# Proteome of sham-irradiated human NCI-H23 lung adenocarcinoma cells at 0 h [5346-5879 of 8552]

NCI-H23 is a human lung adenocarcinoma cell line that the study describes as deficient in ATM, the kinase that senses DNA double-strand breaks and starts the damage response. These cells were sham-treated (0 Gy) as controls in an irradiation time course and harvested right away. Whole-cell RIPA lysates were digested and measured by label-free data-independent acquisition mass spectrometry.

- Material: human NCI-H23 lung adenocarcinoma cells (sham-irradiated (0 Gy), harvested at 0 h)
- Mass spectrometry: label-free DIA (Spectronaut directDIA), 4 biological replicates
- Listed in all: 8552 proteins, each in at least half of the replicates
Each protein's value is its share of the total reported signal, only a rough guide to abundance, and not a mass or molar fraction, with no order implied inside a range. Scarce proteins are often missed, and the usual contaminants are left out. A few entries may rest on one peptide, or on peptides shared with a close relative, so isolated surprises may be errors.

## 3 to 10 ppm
symbol,protein
A0A494C100,DNA helicase
ABHD17B,Alpha/beta hydrolase domain-containing protein 17B
ACO1,Cytoplasmic aconitate hydratase
ADGRE2,Adhesion G protein-coupled receptor E2
ADGRL2,Adhesion G protein-coupled receptor L2
AFG1L,AFG1-like ATPase
AGA,N(4)-(beta-N-acetylglucosaminyl)-L-asparaginase
AIF1L,Allograft inflammatory factor 1-like
AKAP10,"A-kinase anchor protein 10, mitochondrial"
AKAP9,A-kinase anchor protein 9
ALDH16A1,Aldehyde dehydrogenase family 16 member A1
ALKBH1,Nucleic acid dioxygenase ALKBH1
ALKBH2,DNA oxidative demethylase ALKBH2
ALS2CL,ALS2 C-terminal-like protein
AMACR,Alpha-methylacyl-CoA racemase
AMMECR1L,AMMECR1-like protein
ANAPC10,Anaphase-promoting complex subunit 10
ANAPC2,Anaphase-promoting complex subunit 2
ANKRD28,Serine/threonine-protein phosphatase 6 regulatory ankyrin repeat subunit A
ANKS1A,Ankyrin repeat and SAM domain-containing protein 1A
ANXA8L1,Annexin A8-like protein 1
AP1G2,AP-1 complex subunit gamma-like 2
ARAF,Serine/threonine-protein kinase A-Raf
ARHGAP45,Rho GTPase-activating protein 45
ARHGEF16,Rho guanine nucleotide exchange factor 16
ARID3B,AT-rich interactive domain-containing protein 3B
ARID4A,AT-rich interactive domain-containing protein 4A
ARIH2,E3 ubiquitin-protein ligase ARIH2
ARL13B,ADP ribosylation factor like GTPase 13B
ARL14EP,ARL14 effector protein
ARL15,ADP-ribosylation factor-like protein 15
ARL2BP,ADP-ribosylation factor-like protein 2-binding protein
ARMH3,Armadillo-like helical domain-containing protein 3
ARMT1,Damage-control phosphatase ARMT1
ARNT,Aryl hydrocarbon receptor nuclear translocator
ARRB2,Beta-arrestin-2
ARSB,Arylsulfatase B
ASRGL1,Isoaspartyl peptidase/L-asparaginase
ATF7,Cyclic AMP-dependent transcription factor ATF-7
ATG101,Autophagy-related protein 101
ATP13A2,Polyamine-transporting ATPase 13A2
ATP13A3,Polyamine-transporting ATPase 13A3
ATP6V1F,V-type proton ATPase subunit F
ATP9B,Probable phospholipid-transporting ATPase IIB
ATRN,Attractin
ATXN3,Ataxin-3
AVL9,Late secretory pathway protein AVL9 homolog
B3GALT6,"Beta-1,3-galactosyltransferase 6"
B4GALT1,"Beta-1,4-galactosyltransferase 1"
B9D1,B9 domain-containing protein 1
BABAM1,BRISC and BRCA1-A complex member 1
BAP1,Ubiquitin carboxyl-terminal hydrolase BAP1
BAZ1A,Bromodomain adjacent to zinc finger domain protein 1A
BCL7C,B-cell CLL/lymphoma 7 protein family member C
BET1L,BET1-like protein
BIRC2,Baculoviral IAP repeat-containing protein 2
BLOC1S3,Biogenesis of lysosome-related organelles complex 1 subunit 3
BLOC1S4,Biogenesis of lysosome-related organelles complex 1 subunit 4
BLZF1,Golgin-45
BORCS8,BLOC-1-related complex subunit 8
BSDC1,BSD domain-containing protein 1
BUB1B,Mitotic checkpoint serine/threonine-protein kinase BUB1 beta
C14orf119,Uncharacterized protein C14orf119
C18orf32,UPF0729 protein C18orf32
C19orf47,Uncharacterized protein C19orf47
C1orf159,Uncharacterized protein C1orf159
C1orf174,UPF0688 protein C1orf174
CA2,Carbonic anhydrase 2
CADM1,Cell adhesion molecule 1
CALB2,Calretinin
CAMLG,Guided entry of tail-anchored proteins factor CAMLG
CAMSAP3,Calmodulin-regulated spectrin-associated protein 3
CASP2,Caspase-2
CASP6,Caspase-6
CBARP,Voltage-dependent calcium channel beta subunit-associated regulatory protein
CCDC106,Coiled-coil domain-containing protein 106
CD70,CD70 antigen
CDC7,Cell division cycle 7-related protein kinase
CDK16,Cyclin-dependent kinase 16
CELSR1,Cadherin EGF LAG seven-pass G-type receptor 1
CENPF,Centromere protein F
CENPH,Centromere protein H
CENPM,Centromere protein M
CENPS,Centromere protein S
CENPW,Centromere protein W
CEP20,Centrosomal protein 20
CEP290,Centrosomal protein 290
CEP41,Centrosomal protein of 41 kDa
CEP44,Centrosomal protein of 44 kDa
CEP76,Centrosomal protein of 76 kDa
CEP85,Centrosomal protein of 85 kDa
CGN,Cingulin
CHD7,Chromodomain-helicase-DNA-binding protein 7
CHIC2,Cysteine-rich hydrophobic domain-containing protein 2
CHMP7,Charged multivesicular body protein 7
CHST11,Carbohydrate sulfotransferase 11
CIAO2A,Cytosolic iron-sulfur assembly component 2A
CKAP2L,Cytoskeleton-associated protein 2-like
CKS2,Cyclin-dependent kinases regulatory subunit 2
CLCN3,H(+)/Cl(-) exchange transporter 3
CLDND1,Claudin domain containing 1
CLEC11A,C-type lectin domain family 11 member A
CLK2,Dual specificity protein kinase CLK2
CLN5,Bis(monoacylglycero)phosphate synthase CLN5
CLOCK,Circadian locomoter output cycles protein kaput
CMC4,Cx9C motif-containing protein 4
CMIP,C-Maf-inducing protein
CNOT6L,CCR4-NOT transcription complex subunit 6-like
COG2,Conserved oligomeric Golgi complex subunit 2
COL12A1,Collagen alpha-1(XII) chain
COL5A2,Collagen alpha-2(V) chain
COPRS,Coordinator of PRMT5 and differentiation stimulator
COQ3,"Ubiquinone biosynthesis O-methyltransferase, mitochondrial"
CRLF3,Cytokine receptor-like factor 3
CTCF,Transcriptional repressor CTCF
CTDSPL2,CTD small phosphatase-like protein 2
CWC27,Spliceosome-associated protein CWC27 homolog
CXorf38,Uncharacterized protein CXorf38
DCUN1D1,DCN1-like protein 1
DCUN1D3,DCN1-like protein 3
DDA1,DET1- and DDB1-associated protein 1
DENND11,DENN domain-containing protein 11
DENND6A,Protein DENND6A
DERA,Deoxyribose-phosphate aldolase
DESI1,Desumoylating isopeptidase 1
DHX34,Probable ATP-dependent RNA helicase DHX34
DLG4,Disks large homolog 4
DNAH14,Dynein axonemal heavy chain 14
DNAJC1,DnaJ homolog subfamily C member 1
DNAJC21,DnaJ homolog subfamily C member 21
DNAJC25,DnaJ homolog subfamily C member 25
DNAJC30,"DnaJ homolog subfamily C member 30, mitochondrial"
DUS3L,tRNA-dihydrouridine(47) synthase [NAD(P)(+)]-like
DVL2,Segment polarity protein dishevelled homolog DVL-2
E2F3,Transcription factor E2F3
E2F4,Transcription factor E2F4
ECD,Protein ecdysoneless homolog
ECHDC3,"Enoyl-CoA hydratase domain-containing protein 3, mitochondrial"
EFEMP1,EGF-containing fibulin-like extracellular matrix protein 1
EFL1,Elongation factor-like GTPase 1
EGR1,Early growth response protein 1
EIF2AK4,eIF-2-alpha kinase GCN2
ELFN2,Protein phosphatase 1 regulatory subunit 29
ELMO1,Engulfment and cell motility protein 1
ELOVL4,Very long chain fatty acid elongase 4
EML2,Echinoderm microtubule-associated protein-like 2
EML3,Echinoderm microtubule-associated protein-like 3
ENPP4,Bis(5'-adenosyl)-triphosphatase ENPP4
ENTPD5,Nucleoside diphosphate phosphatase ENTPD5
EPS15,Epidermal growth factor receptor substrate 15
ERAP2,Endoplasmic reticulum aminopeptidase 2
ESRP2,Epithelial splicing regulatory protein 2
ETV5,ETS translocation variant 5
EXT2,Exostosin-2
FAM133B,Protein FAM133B
FAM174A,Membrane protein FAM174A
FAM76B,Protein FAM76B
FAM83H,Protein FAM83H
FAM91A1,Protein FAM91A1
FAS,Tumor necrosis factor receptor superfamily member 6
FBRSL1,Fibrosin like 1
FBXL20,F-box and leucine rich repeat protein 20
FBXO28,F-box only protein 28
FDX2,"Ferredoxin-2, mitochondrial"
FHL3,Four and a half LIM domains protein 3
FKRP,Ribitol 5-phosphate transferase FKRP
FLNC,Filamin-C
FNTA,Protein farnesyltransferase/geranylgeranyltransferase type-1 subunit alpha
FOCAD,Focadhesin
FOXE1,Forkhead box protein E1
FPGS,"Folylpolyglutamate synthase, mitochondrial"
FRMD3,FERM domain-containing protein 3
FRS2,Fibroblast growth factor receptor substrate 2
FSAF1,40S small subunit processome assembly factor 1
FUCA2,Plasma alpha-L-fucosidase
FYCO1,FYVE and coiled-coil domain-containing protein 1
FZD7,Frizzled-7
GALC,Galactocerebrosidase
GALNT1,Polypeptide N-acetylgalactosaminyltransferase 1
GBE1,"1,4-alpha-glucan-branching enzyme"
GDF15,Growth/differentiation factor 15
GID8,Glucose-induced degradation protein 8 homolog
GINS2,DNA replication complex GINS protein PSF2
GK5,Glycerol kinase 5
GLB1L2,Beta-galactosidase-1-like protein 2
GLRX,Glutaredoxin-1
GNG10,Guanine nucleotide-binding protein G(I)/G(S)/G(O) subunit gamma-10
GNPDA2,Glucosamine-6-phosphate deaminase 2
GORASP1,Golgi reassembly stacking protein 1
GPATCH1,G patch domain-containing protein 1
GPD1L,Glycerol-3-phosphate dehydrogenase 1-like protein
GRAMD1A,Protein Aster-A
GRK6,G protein-coupled receptor kinase 6
GTF2A1,Transcription initiation factor IIA subunit 1
GYS1,"Glycogen [starch] synthase, muscle"
HABP2,Factor VII-activating protease
HABP4,Intracellular hyaluronan-binding protein 4
HAUS5,HAUS augmin-like complex subunit 5
HAUS6,HAUS augmin-like complex subunit 6
HAUS8,HAUS augmin-like complex subunit 8
HCFC2,Host cell factor 2
HDGFL3,Hepatoma-derived growth factor-related protein 3
HERPUD2,Homocysteine-responsive endoplasmic reticulum-resident ubiquitin-like domain member 2 protein
HFE,Hereditary hemochromatosis protein
HJURP,Holliday junction recognition protein
HSF1,Heat shock factor protein 1
HSP90AA4P,Putative heat shock protein HSP 90-alpha A4
IFNGR1,Interferon gamma receptor 1
IFRD1,Interferon-related developmental regulator 1
IFRD2,Interferon-related developmental regulator 2
IKBKB,Inhibitor of nuclear factor kappa-B kinase subunit beta
IKBKG,NF-kappa-B essential modulator
IL13RA1,Interleukin-13 receptor subunit alpha-1
IL1RAP,Interleukin-1 receptor accessory protein
IMPA2,Inositol monophosphatase 2
IMPDH1,Inosine-5'-monophosphate dehydrogenase 1
INPP4A,Inositol polyphosphate-4-phosphatase type I A
IRAK4,Interleukin-1 receptor-associated kinase 4
ISG20L2,Interferon-stimulated 20 kDa exonuclease-like 2
ITFG2,KICSTOR complex protein ITFG2
ITM2C,Integral membrane protein 2C
JMJD1C,Probable JmjC domain-containing histone demethylation protein 2C
KCTD20,BTB/POZ domain-containing protein KCTD20
KDELR1,ER lumen protein-retaining receptor 1
KIAA0930,Uncharacterized protein KIAA0930
KIF14,Kinesin-like protein KIF14
KIF18B,Kinesin-like protein KIF18B
KIF3B,Kinesin-like protein KIF3B
KIFC3,Kinesin-like protein KIFC3
KLC3,Kinesin light chain 3
KLHL11,Kelch-like protein 11
KMT2B,Histone-lysine N-methyltransferase 2B
KNL1,Outer kinetochore KNL1 complex subunit KNL1
LCMT1,Leucine carboxyl methyltransferase 1
LENG9,Leukocyte receptor cluster member 9
LEPROT,Leptin receptor overlapping transcript
LGMN,Legumain
LIAS,"Lipoyl synthase, mitochondrial"
LIMCH1,LIM and calponin homology domains-containing protein 1
LIMD1,LIM domain-containing protein 1
LMLN,Leishmanolysin-like peptidase
LMO7,LIM domain 7
LRCH4,Leucine-rich repeat and calponin homology domain-containing protein 4
LRP5,Low-density lipoprotein receptor-related protein 5
LRP6,Low-density lipoprotein receptor-related protein 6
LRP8,Low-density lipoprotein receptor-related protein 8
LRRC1,Leucine-rich repeat-containing protein 1
LRRFIP2,Leucine-rich repeat flightless-interacting protein 2
LTN1,E3 ubiquitin-protein ligase listerin
LYN,Tyrosine-protein kinase Lyn
LZTFL1,Leucine zipper transcription factor-like protein 1
MACO1,Macoilin
MAFG,Transcription factor MafG
MAGEA3,Melanoma-associated antigen 3
MAGEA6,Melanoma-associated antigen 6
MANEA,"Glycoprotein endo-alpha-1,2-mannosidase"
MAP1LC3A,Microtubule-associated protein 1 light chain 3 alpha
MAP3K2,Mitogen-activated protein kinase kinase kinase 2
MAP3K3,Mitogen-activated protein kinase kinase kinase 3
MAPK14,Mitogen-activated protein kinase 14
MAPT,Microtubule-associated protein tau
MATN2,Matrilin-2
MAU2,MAU2 chromatid cohesion factor homolog
MB,Myoglobin
MBOAT1,Membrane-bound glycerophospholipid O-acyltransferase 1
MBTPS2,Membrane-bound transcription factor site-2 protease
MED19,Mediator of RNA polymerase II transcription subunit 19
MED7,Mediator of RNA polymerase II transcription subunit 7
MEF2A,Myocyte-specific enhancer factor 2A
MERTK,Tyrosine-protein kinase Mer
MFSD4B,Sodium-dependent glucose transporter 1
MGA,MAX dimerization protein MGA
MICALL1,MICAL-like protein 1
MIER1,Mesoderm induction early response protein 1
MKLN1,Muskelin
MLYCD,"Malonyl-CoA decarboxylase, mitochondrial"
MMADHC,Cobalamin trafficking protein CblD
MMS22L,Protein MMS22-like
MNT,Max-binding protein MNT
MPRIP,Myosin phosphatase Rho interacting protein
MSANTD2,Myb/SANT-like DNA-binding domain-containing protein 2
MSRB2,"Methionine-R-sulfoxide reductase B2, mitochondrial"
MTHFS,5-formyltetrahydrofolate cyclo-ligase
MTHFSD,Methenyltetrahydrofolate synthase domain-containing protein
MTMR1,Phosphatidylinositol-3-phosphate phosphatase MTMR1
MTNAP1,Mitochondrial nucleoid-associated protein 1
MTRR,Methionine synthase reductase
MVD,Mevalonate diphosphate decarboxylase
MXRA8,Matrix remodeling-associated protein 8
MYO18A,Unconventional myosin-XVIIIa
MZT1,Mitotic-spindle organizing protein 1
NAA38,"N-alpha-acetyltransferase 38, NatC auxiliary subunit"
NAPRT,Nicotinate phosphoribosyltransferase
NCOA6,Nuclear receptor coactivator 6
NCS1,Neuronal calcium sensor 1
NDST1,Bifunctional heparan sulfate N-deacetylase/N-sulfotransferase 1
NEBL,Nebulette
NECTIN1,Nectin-1
NEDD8-MDP1,NEDD8-MDP1 readthrough
NEK7,Serine/threonine-protein kinase Nek7
NEXN,Nexilin
NFRKB,Nuclear factor related to kappa-B-binding protein
NFYA,Nuclear transcription factor Y subunit alpha
NLRP2,"NACHT, LRR and PYD domains-containing protein 2"
NLRX1,NLR family member X1
NME7,Nucleoside diphosphate kinase homolog 7
NR1H2,Oxysterols receptor LXR-beta
NR2F1,COUP transcription factor 1
NR2F2,COUP transcription factor 2
NRBF2,Nuclear receptor-binding factor 2
NRP1,Neuropilin-1
NSMCE1,Non-structural maintenance of chromosomes element 1 homolog
NSUN3,"tRNA (cytosine(34)-C(5))-methyltransferase, mitochondrial"
NUDT12,NAD-capped RNA hydrolase NUDT12
NUDT4,Diphosphoinositol polyphosphate phosphohydrolase 2
NUDT6,Nucleoside diphosphate-linked moiety X motif 6
PABPN1,Poly(A) binding protein nuclear 1
PALD1,Paladin
PANK1,Pantothenate kinase 1
PARP12,Protein mono-ADP-ribosyltransferase PARP12
PARP2,Poly [ADP-ribose] polymerase 2
PARP4,Protein mono-ADP-ribosyltransferase PARP4
PBRM1,Protein polybromo-1
PCDH7,Protocadherin 7
PCGF2,Polycomb group RING finger protein 2
PCM1,Pericentriolar material 1
PDCL,Phosducin-like protein
PDE4D,"3',5'-cyclic-AMP phosphodiesterase 4D"
PDE8A,"High affinity cAMP-specific and IBMX-insensitive 3',5'-cyclic phosphodiesterase 8A"
PDXK,Pyridoxal kinase
PEX6,Peroxisomal ATPase PEX6
PGGT1B,Geranylgeranyl transferase type-1 subunit beta
PHAX,Phosphorylated adapter RNA export protein
PHC1,Polyhomeotic-like protein 1
PHC2,Polyhomeotic-like protein 2
PHF14,PHD finger protein 14
PHKA1,"Phosphorylase b kinase regulatory subunit alpha, skeletal muscle isoform"
PI4KB,Phosphatidylinositol 4-kinase beta
PICK1,PRKCA-binding protein
PIGBOS1,Protein PIGBOS1
PIGX,"GPI alpha-1,4-mannosyltransferase I, stabilizing subunit"
PIK3C2A,Phosphatidylinositol 4-phosphate 3-kinase C2 domain-containing subunit alpha
PIP4P2,"Type 2 phosphatidylinositol 4,5-bisphosphate 4-phosphatase"
PITPNM2,Membrane-associated phosphatidylinositol transfer protein 2
PLCB1,"1-phosphatidylinositol 4,5-bisphosphate phosphodiesterase beta-1"
PLCG2,"1-phosphatidylinositol 4,5-bisphosphate phosphodiesterase gamma-2"
PLD1,Phospholipase D1
PLEKHA5,Pleckstrin homology domain-containing family A member 5
PNPLA2,Patatin-like phospholipase domain-containing protein 2
POGK,Pogo transposable element with KRAB domain
POGZ,Pogo transposable element with ZNF domain
POLR1H,DNA-directed RNA polymerase I subunit RPA12
POLR2J,DNA-directed RNA polymerase II subunit RPB11-a
POMT1,Protein O-mannosyl-transferase 1
POP4,Ribonuclease P protein subunit p29
PPP2R2D,Serine/threonine-protein phosphatase 2A 55 kDa regulatory subunit B delta isoform
PPP2R5A,Serine/threonine-protein phosphatase 2A 56 kDa regulatory subunit alpha isoform
PPP3R1,Calcineurin subunit B type 1
PRELID3B,PRELI domain containing protein 3B
PRKCA,Protein kinase C alpha type
PRKD2,Serine/threonine-protein kinase D2
PRKRIP1,PRKR-interacting protein 1
PRUNE1,Exopolyphosphatase PRUNE1
PSEN2,Presenilin-2
PSMB8,Proteasome subunit beta type-8
PTER,N-acetyltaurine hydrolase
PTGFRN,Prostaglandin F2 receptor negative regulator
PTGR2,Prostaglandin reductase 2
PTPN13,Tyrosine-protein phosphatase non-receptor type 13
PTPN3,Tyrosine-protein phosphatase non-receptor type 3
PTPRA,Receptor-type tyrosine-protein phosphatase alpha
PUM2,Pumilio homolog 2
RAB30,Ras-related protein Rab-30
RABEP1,Rab GTPase-binding effector protein 1
RABGAP1L,RAB GTPase activating protein 1 like
RAD51C,DNA repair protein RAD51 homolog 3
RBL1,Retinoblastoma-like protein 1
RBM12B,RNA-binding protein 12B
RBMXL1,"RNA binding motif protein, X-linked-like-1"
RBSN,Rabenosyn-5
RCE1,CAAX prenyl protease 2
RELCH,RAB11-binding protein RELCH
REPS1,RalBP1-associated Eps domain-containing protein 1
RILPL1,RILP-like protein 1
RIMOC1,RAB7A-interacting MON1-CCZ1 complex subunit 1
RIOK3,Serine/threonine-protein kinase RIO3
RLIM,E3 ubiquitin-protein ligase RLIM
RMDN2,Regulator of microtubule dynamics protein 2
RMND5A,E3 ubiquitin-protein transferase RMND5A
RNASEH2B,Ribonuclease H2 subunit B
RNF11,RING finger protein 11
RNF145,RING finger protein 145
RNF220,E3 ubiquitin-protein ligase RNF220
RNF5,E3 ubiquitin-protein ligase RNF5
RPAP2,Putative RNA polymerase II subunit B1 CTD phosphatase RPAP2
RPIA,Ribose-5-phosphate isomerase
RPUSD4,"Pseudouridylate synthase RPUSD4, mitochondrial"
RRAD,GTP-binding protein RAD
RSAD1,"Radical S-adenosyl methionine domain-containing protein 1, mitochondrial"
RUFY2,RUN and FYVE domain-containing protein 2
RWDD4,RWD domain-containing protein 4
RXRA,Retinoic acid receptor RXR-alpha
SACS,Sacsin
SAP30,Histone deacetylase complex subunit SAP30
SATB2,DNA-binding protein SATB2
SCNM1,Sodium channel modifier 1
SDHAF2,"Succinate dehydrogenase assembly factor 2, mitochondrial"
SEC14L4,SEC14-like protein 4
SEMA3A,Semaphorin-3A
SENP1,Sentrin-specific protease 1
SERPINF1,Pigment epithelium-derived factor
SH2D4A,SH2 domain-containing protein 4A
SH3BP1,SH3 domain-binding protein 1
SHKBP1,SH3KBP1-binding protein 1
SIK3,Serine/threonine-protein kinase SIK3
SIKE1,Suppressor of IKBKE 1
SIN3B,Paired amphipathic helix protein Sin3b
SLC25A28,Mitoferrin-2
SLC46A1,Proton-coupled folate transporter
SLC46A3,Lysosomal proton-coupled steroid conjugate and bile acid symporter SLC46A3
SLC5A3,Sodium/myo-inositol cotransporter
SLC8A1,Sodium/calcium exchanger 1
SLCO4A1,Solute carrier organic anion transporter family member 4A1
SLU7,Pre-mRNA-splicing factor SLU7
SMAD5,Mothers against decapentaplegic homolog 5
SMAGP,Small cell adhesion glycoprotein
SMC5,Structural maintenance of chromosomes protein 5
SMIM12,Small integral membrane protein 12
SMIM14,Small integral membrane protein 14
SMIM26,Small integral membrane protein 26
SNX11,Sorting nexin-11
SNX14,Sorting nexin 14
SNX15,Sorting nexin-15
SOWAHC,Ankyrin repeat domain-containing protein SOWAHC
SOX13,Transcription factor SOX-13
SPATA20,Spermatogenesis-associated protein 20
SPEG,Striated muscle preferentially expressed protein kinase
SQSTM1,Sequestosome-1
SREBF1,Sterol regulatory element-binding protein 1
SRGAP1,SLIT-ROBO Rho GTPase-activating protein 1
STAT2,Signal transducer and activator of transcription 2
STBD1,Starch-binding domain-containing protein 1
STK11IP,Serine/threonine-protein kinase 11-interacting protein
STXBP6,Syntaxin-binding protein 6
TADA3,Transcriptional adapter 3
TBC1D13,TBC1 domain family member 13
TCF20,Transcription factor 20
TDP2,Tyrosyl-DNA phosphodiesterase 2
TERF2IP,Telomeric repeat-binding factor 2-interacting protein 1
TEX2,Testis-expressed protein 2
TFAP2C,Transcription factor AP-2 gamma
TFDP1,Transcription factor Dp-1
TFPI,Tissue factor pathway inhibitor
TGFBI,Transforming growth factor-beta-induced protein ig-h3
THADA,tRNA (32-2'-O)-methyltransferase regulator THADA
THBS3,Thrombospondin 3
THBS4,Thrombospondin-4
TK2,"Thymidine kinase 2, mitochondrial"
TMEM161B,Transmembrane protein 161B
TMEM17,Transmembrane protein 17
TMEM184C,Transmembrane protein 184C
TMEM201,Transmembrane protein 201
TMEM38B,Trimeric intracellular cation channel type B
TMEM39A,Transmembrane protein 39A
TMEM39B,Transmembrane protein 39B
TMEM51,Transmembrane protein 51
TNIP1,TNFAIP3-interacting protein 1
TNK1,Non-receptor tyrosine-protein kinase TNK1
TNRC6B,Trinucleotide repeat-containing gene 6B protein
TPST1,Protein-tyrosine sulfotransferase 1
TRADD,Tumor necrosis factor receptor type 1-associated DEATH domain protein
TRAF2,TNF receptor-associated factor 2
TRAPPC12,Trafficking protein particle complex subunit 12
TRAPPC13,Trafficking protein particle complex subunit 13
TRAPPC9,Trafficking protein particle complex subunit 9
TRIM26,Tripartite motif-containing protein 26
TRIM56,E3 ubiquitin-protein ligase TRIM56
TRNAU1AP,tRNA selenocysteine 1-associated protein 1
TSPAN14,Tetraspanin-14
TSPAN31,Tetraspanin-31
TSPYL2,Testis-specific Y-encoded-like protein 2
TTC23L,Tetratricopeptide repeat protein 23-like
TTC33,Tetratricopeptide repeat protein 33
TUBGCP4,Gamma-tubulin complex component 4
TWNK,Twinkle mtDNA helicase
TXNDC11,Thioredoxin domain-containing protein 11
TYMP,Thymidine phosphorylase
UBA5,Ubiquitin-like modifier-activating enzyme 5
UBAP1,Ubiquitin-associated protein 1
UBE2J2,Ubiquitin-conjugating enzyme E2 J2
UBE2R2,Ubiquitin-conjugating enzyme E2 R2
UCKL1,Uridine-cytidine kinase-like 1
UGCG,Ceramide glucosyltransferase
UIMC1,BRCA1-A complex subunit RAP80
URB1,Nucleolar pre-ribosomal-associated protein 1
URI1,Unconventional prefoldin RPB5 interactor 1
USP1,Ubiquitin carboxyl-terminal hydrolase 1
USP11,Ubiquitin carboxyl-terminal hydrolase 11
USP13,Ubiquitin carboxyl-terminal hydrolase 13
USP24,Ubiquitin carboxyl-terminal hydrolase 24
USP33,Ubiquitin carboxyl-terminal hydrolase 33
USP47,Ubiquitin carboxyl-terminal hydrolase 47
UTF1,Undifferentiated embryonic cell transcription factor 1
UTP11,Probable U3 small nucleolar RNA-associated protein 11
UXT,Protein UXT
VMA22,Vacuolar ATPase assembly protein VMA22
VPS13A,Intermembrane lipid transfer protein VPS13A
VPS13C,Intermembrane lipid transfer protein VPS13C
VPS37C,Vacuolar protein sorting-associated protein 37C
VPS41,Vacuolar protein sorting-associated protein 41 homolog
VRK3,Serine/threonine-protein kinase VRK3
WASHC3,WASH complex subunit 3
WDR35,WD repeat-containing protein 35
WDR6,tRNA (34-2'-O)-methyltransferase regulator WDR6
WWOX,WW domain-containing oxidoreductase
YBX2,Y-box-binding protein 2
ZBTB11,Zinc finger and BTB domain-containing protein 11
ZBTB7B,Zinc finger and BTB domain-containing protein 7B
ZC3H7A,Zinc finger CCCH domain-containing protein 7A
ZDHHC18,Palmitoyltransferase ZDHHC18
ZFYVE16,Zinc finger FYVE domain-containing protein 16
ZFYVE21,Zinc finger FYVE domain-containing protein 21
ZFYVE27,Protrudin
ZHX2,Zinc fingers and homeoboxes protein 2
ZHX3,Zinc fingers and homeoboxes protein 3
ZMIZ1,Zinc finger MIZ domain-containing protein 1
ZNF30,Zinc finger protein 30
ZNF316,Zinc finger protein 316
ZNF346,Zinc finger protein 346
ZNF691,Zinc finger protein 691
ZNF787,Zinc finger protein 787
ZNF8,Zinc finger protein 8
ZNRF2,E3 ubiquitin-protein ligase ZNRF2
ZWILCH,Protein zwilch homolog